Arabidopsis thaliana At5g15870 glucan endo-1,3-beta-D-glucosidase [AT5G15870]

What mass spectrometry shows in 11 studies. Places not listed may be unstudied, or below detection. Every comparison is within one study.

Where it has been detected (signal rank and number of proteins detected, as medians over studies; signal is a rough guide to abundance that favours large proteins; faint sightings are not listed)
• seed	#3200 of 7800 (1 study)
• root	#3900 of 7100 (4 studies, 2200 to 5100)

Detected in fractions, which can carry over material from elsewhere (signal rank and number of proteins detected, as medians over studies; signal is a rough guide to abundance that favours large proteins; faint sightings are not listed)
• leaf, cell wall	#280 of 2300 (1 study)
• root, plasma membrane	#1300 of 4800 (1 study)

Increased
• 150 mM NaCl for 2 days vs untreated, in Col-0, in seedlings of Arabidopsis thaliana Col-0: quantified only in Col-0 salt (n=3)
• snap33-1 mutant vs wild type, in 12-day-old Arabidopsis thaliana seedlings: 2.3x (n=3)
• carbon starvation vs control with carbon, in atg5 knockout, in Arabidopsis thaliana plants: 1.6x (n=4)
• nitrogen starvation vs control with nitrogen, in atg5 knockout, in Arabidopsis thaliana plants: 1.7x (n=4)
• nitrogen starvation vs control with nitrogen, in atg7 knockout, in Arabidopsis thaliana plants: 1.8x (n=4)
• nitrogen starvation vs control with nitrogen, in atg8 nine-gene mutant, in Arabidopsis thaliana plants: 3.6x (n=4)

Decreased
• pNHP1 line vs wild type, in leaves of 28-day-old Arabidopsis thaliana plants: 2.2x (n=3)
• pNHP2 line vs wild type, in leaves of 28-day-old Arabidopsis thaliana plants: 2.2x (n=3)